== TCDM_02932, NADH dehydrogenase, Trypanosoma cruzi [V5DLP7] ==

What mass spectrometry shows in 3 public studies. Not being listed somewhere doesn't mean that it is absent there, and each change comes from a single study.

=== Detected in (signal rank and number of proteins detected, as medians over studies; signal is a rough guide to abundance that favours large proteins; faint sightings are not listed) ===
  cultured cells  #580 of 3200 (3 studies, 520 to 720)
  cultured cells  #680 of 1900 (1 study)
  cultured cells (Trypanosoma cruzi with Rattus norvegicus)  #1100 of 3100 (1 study)

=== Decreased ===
  Trypanosoma cruzi Sylvio X10 amastigotes purified from infected H9-C2 cardiomyocyte cultures vs Trypanosoma cruzi Sylvio X10 epimastigotes from axenic culture | amastigotes vs epimastigotes | 2-fold (n=4)